== Small molecules identified in peripheral blood plasma of specific-pathogen-free mice ==

Blood from a peripheral vein of specific-pathogen-free mice (Mus musculus) was collected, and the plasma was extracted with methanol and analysed by untargeted liquid chromatography–tandem mass spectrometry. Compounds were named by matching fragment spectra to reference libraries. Specific-pathogen-free mice carry a normal gut microbiota that lacks defined pathogens, unlike germ-free mice, which have no microbes at all. The study set out to compare blood from these two kinds of mice.

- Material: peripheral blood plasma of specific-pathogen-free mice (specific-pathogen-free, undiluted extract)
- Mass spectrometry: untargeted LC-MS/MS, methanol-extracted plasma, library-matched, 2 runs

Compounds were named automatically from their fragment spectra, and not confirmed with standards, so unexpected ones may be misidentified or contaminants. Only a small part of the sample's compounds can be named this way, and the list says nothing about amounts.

metabolite	runs_found_in
Indolelactic acid	2/2
Methionine	2/2
Tyrosine	2/2
N-Acetylphenylalanine	1/2
N-Acetyltryptophan	1/2
Phenylacetylglycine	1/2
Phenylalanine	1/2

Besides the aromatic amino acids phenylalanine and tyrosine and the sulfur amino acid methionine, the list includes compounds linked to gut bacteria. Indolelactic acid comes from tryptophan, and phenylacetylglycine is the glycine conjugate of phenylacetic acid, which bacteria make from phenylalanine. Library matching picks up only part of the plasma metabolome, so a compound not detected here may still be present.